# Homo sapiens MAPK-interacting and spindle-stabilizing protein-like (MAPK1IP1L)

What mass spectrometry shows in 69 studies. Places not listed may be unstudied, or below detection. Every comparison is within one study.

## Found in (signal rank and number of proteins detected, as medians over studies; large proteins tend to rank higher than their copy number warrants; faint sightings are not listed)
telencephalic organoids — no. 21 of 5900 (1 study)
BEAS-2B cells — no. 110 of 2500 (1 study)
double-positive cells — no. 180 of 5800 (1 study)
neurons — no. 230 of 5800 (1 study)
NLF cells — no. 330 of 3600 (1 study)
umbilical vein endothelial cells — no. 490 of 5600 (2 studies, 290 to 690)
blastocyst — no. 540 of 5800 (1 study)
pluripotent stem cells — no. 570 of 5600 (1 study)
NBL-S cells — no. 490 of 3900 (1 study)
T24 cells — no. 830 of 6100 (2 studies, 83 to 1600)
neural retina — no. 330 of 810 (1 study)
tonsil — no. 980 of 5000 (1 study)
AGS cells — no. 1000 of 5300 (3 studies, 460 to 1200)
BT-474 cells — no. 1400 of 8000 (2 studies, 1100 to 1700)
lymphoma cell lines — no. 1500 of 9100 (1 study)
HaCaT cells — no. 1900 of 9000 (2 studies, 1200 to 2600)
BeWo b30 cells — no. 1200 of 3400 (1 study)
KGN cells — no. 1400 of 4600 (2 studies, 580 to 2200)
MV4-11 cells — no. 2000 of 7700 (2 studies, 1100 to 2900)
BJ-5ta cells — no. 1900 of 6400 (1 study)
DLD-1 cells — no. 2300 of 8100 (2 studies, 1100 to 3400)
K029A cells — no. 2200 of 6300 (1 study)
U-87 MG cells — no. 2600 of 7400 (1 study)
KG-1a cells — no. 2400 of 6000 (1 study)
MCF10A cells — no. 2900 of 8400 (2 studies, 1600 to 4200)
iPSC-derived cardiac cells — no. 3100 of 6800 (1 study)
GAMG cells — no. 3500 of 7400 (1 study)
gastric cancer cell lines — no. 3800 of 7500 (1 study)
testis — no. 3500 of 5700 (1 study)
RS4;11 cells — no. 3500 of 5800 (1 study)
monocyte-derived macrophages — no. 3700 of 6300 (2 studies, 3400 to 4100)
RKO cells — no. 4000 of 7200 (2 studies, 3400 to 4500)
OCI-AML2 cells — no. 3700 of 6100 (1 study)
UT-7 cells — no. 3700 of 5900 (1 study)
SKM-1 cells — no. 3800 of 6000 (1 study)
peripheral blood mononuclear cells — no. 3800 of 5900 (1 study)
MD55A3 cells — no. 4400 of 7700 (1 study)
EOL-1 cells — no. 3800 of 5900 (1 study)
A375 cells — no. 5100 of 8600 (2 studies, 4500 to 5700)
T-REx-293 cells — no. 5700 of 8900 (1 study)

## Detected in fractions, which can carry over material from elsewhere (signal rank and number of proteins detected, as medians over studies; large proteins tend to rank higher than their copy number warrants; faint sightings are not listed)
urine, extracellular vesicles — no. 370 of 2800 (2 studies, 180 to 570)

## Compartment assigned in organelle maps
cytosol, including cytoskeleton — U251 cells
cytosol — HEK293 cells

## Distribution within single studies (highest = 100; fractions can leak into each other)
KG-1a cells 100, MV4-11 cells 67, RS4;11 cells 46, NB4 cells 45, down to MOLM-13 cells 29
NALM-16 cells 100, COG-LL-402h cells 53, CCRF-HSB-2 cells 51, MHH-CALL-2 cells 51, down to ALL-PO cells 26
SK-N-AS cells 100, HEK293T cells 73, CAL-33 cells 55, Jurkat cells 46
PH5CM-LTb1 cells 100, PH5CH-LTm cells 89, SNU-387 cells 79, PH5CH cells 68, down to HepG2 cells 20

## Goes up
cisplatin vs dimethylformamide vehicle [human A549 lung carcinoma cells]: 1.7x (n=5)
alpha variant SARS-CoV-2 (7 days) vs not infected [human Calu-3 lung adenocarcinoma cells]: 1.4x (n=3)
Plasmax vs DMEM culture medium [human CRL-1620 brain cancer cells]: quantified only in Plasmax (n=3)
embryoid bodies vs iPSCs [embryoid bodies differentiated from human hi12 iPSCs vs human hi12 induced pluripotent stem cells]: 1.4x (n=3)
TGFB1 (10 ng/mL, 48 h) vs untreated [human HCCLM3 hepatocellular carcinoma cells]: 3.1x (n=3)
10-fold excess cysteine vs complete medium (24 h) [human HEK293T cells]: 2.1x (n=4)
lung adenocarcinoma vs matched adjacent normal lung [surgically resected lung tissue from lung adenocarcinoma patients]: 2.1x (n=22)
FGF2 (24 h) vs control [human MCF-7 breast cancer cells]: quantified only in FGF2 24 h (n=3)

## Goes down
ARDS vs healthy control [sorted CD14++CD16- classical blood monocytes of adults]: 3.7x (n=4)
covalent PIN1 inhibitor CL41 vs DMSO [cultured human cells]: 1.9x (n=2)
MG132 vs DMSO in complete medium [human HEK293T cells]: 2.4x (n=4)
MG132 vs DMSO in cysteine-free medium [human HEK293T cells]: 2.5x (n=4)
day 18 vs day 0 of neuronal induction, 3D culture [human ReNcell neural stem cells differentiated into neurons]: 1.8x (n=2)
day 60 vs day 40 [intact dorsal forebrain-enriched telencephalic organoids grown from human H9 embryonic stem cells]: 1.4x (n=3)

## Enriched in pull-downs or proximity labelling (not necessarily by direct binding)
GFP-VPS4a pull-down vs GFP control pull-down [anti-GFP pull-downs from human U2OS cells]: 55x (n=3)

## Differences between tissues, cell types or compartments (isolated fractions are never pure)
HepG2 cells vs PH5CH hepatocytes [Homo sapiens]: 3.4x lower (n=3)
hSYN1::dTomato+ neurons vs SOX2::EGFP+ progenitors at day 40 [Homo sapiens]: 1.8x lower (n=3)

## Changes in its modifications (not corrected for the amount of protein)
S15 phosphorylation (Q8NDC0): hypoxia and glucose deprivation vs normoxia and glucose-replete [human 5637 bladder cancer cells]: 2.2x lower (n=3)
S15 phosphorylation (Q8NDC0): 10% serum (10 min) vs untreated [human cardiac myocytes (HCM) in culture]: 1.7x higher (n=4)
S15 phosphorylation (Q8NDC0): orthochromatic stage vs polychromatophilic stage [FACS-sorted erythroid cells from in vitro differentiation of human CD34+ hematopoietic stem and progenitor cells]: 4.2x lower (n=4)
S15 phosphorylation (Q8NDC0): MRTX1257 (24 h) vs DMSO [human NCI-H358 lung cancer cells]: 1.5x lower (n=4)
S15 phosphorylation (Q8NDC0): Salmonella infection (30 min) vs uninfected [human HCT116 cells]: 2.2x lower (n=3)
S15 phosphorylation (Q8NDC0): Salmonella infection (2 h) vs uninfected [human HCT116 cells]: 1.7x lower (n=3)
S15 phosphorylation (Q8NDC0): cardiac progenitor cell EVs (30 min) vs PBS [human HMEC-1 microvascular endothelial cells]: 5.1x lower (n=3)
S15 phosphorylation (Q8NDC0): calcium ionophore-derived EVs (30 min) vs PBS [human HMEC-1 microvascular endothelial cells]: 19x lower (n=3)
S15 phosphorylation (Q8NDC0): MRTX1257 (24 h) vs DMSO [human MIA PaCa-2 pancreatic cancer cells]: 1.9x lower (n=4)
S15 phosphorylation (Q8NDC0): lapatinib (24 h) vs DMSO [human OE19 oesophageal adenocarcinoma cells]: 4.8x lower (n=3)
S15 phosphorylation (Q8NDC0): vvDD-IL2 vaccinia virus infection vs mock [human PANC-1 pancreatic carcinoma cells]: 1.6x lower (n=4)
S15 phosphorylation (Q8NDC0): DYRK1B-SFB overexpression (doxycycline, 36 h) vs DYRK1B control line [human RPE1 epithelial cells]: 1.5x higher (n=2)
S15 phosphorylation (Q8NDC0): DYRK1A(WT)-SFB overexpression vs parental [human RPE-1 retinal pigment epithelial cells]: 3.1x lower (n=4)
S15 phosphorylation (Q8NDC0): kinase-dead DYRK1A(K188R)-SFB vs wild-type DYRK1A-SFB overexpression [human RPE-1 retinal pigment epithelial cells]: 2x higher (n=4)
S15 phosphorylation (Q8NDC0): SCF (30 min) vs untreated [human skin-derived mast cells cultured from skin]: 3.1x higher (n=3)
S15 phosphorylation (Q8NDC0): SCF (30 min) vs untreated [human skin-derived mast cells cultured from foreskin tissue]: 3.1x higher (n=3)
S15 phosphorylation (Q8NDC0): 8 days vs 0 min of differentiation [human pluripotent stem cells differentiating into cerebral organoids]: 1.3x lower (n=4)
S15 phosphorylation (Q8NDC0): MRTX1257 (24 h) vs DMSO [human SW837 colorectal cancer cells]: 1.7x lower (n=4)
S15 phosphorylation (Q8NDC0): MRTX1257 (72 h) vs DMSO [human SW837 colorectal cancer cells]: 1.3x lower (n=4)
S15 phosphorylation (Q8NDC0): 10 µM ALGERNON (72 h) vs untreated [human U251 glioblastoma cells]: 2.3x higher (n=4)
S15 phosphorylation (Q8NDC0): ionizing irradiation vs untreated, urea lysis [human U2OS osteosarcoma cells]: 1.9x lower (n=3)
S2 phosphorylation (Q8NDC0): CT45 siRNA vs control siRNA, untreated [human 59M ovarian cancer cells]: 2x lower (n=4)
S2 phosphorylation (Q8NDC0): cardiac progenitor cell EVs (30 min) vs PBS [human HMEC-1 microvascular endothelial cells]: 2.2x lower (n=3)
S2 phosphorylation (Q8NDC0): DYRK1A(WT)-SFB overexpression vs parental [human RPE-1 retinal pigment epithelial cells]: 1.6x lower (n=4)
S6 phosphorylation (Q8NDC0): DYRK1A(WT)-SFB overexpression vs parental [human RPE-1 retinal pigment epithelial cells]: 2.8x lower (n=4)
S6 phosphorylation (Q8NDC0): kinase-dead DYRK1A(K188R)-SFB vs wild-type DYRK1A-SFB overexpression [human RPE-1 retinal pigment epithelial cells]: 1.8x higher (n=4)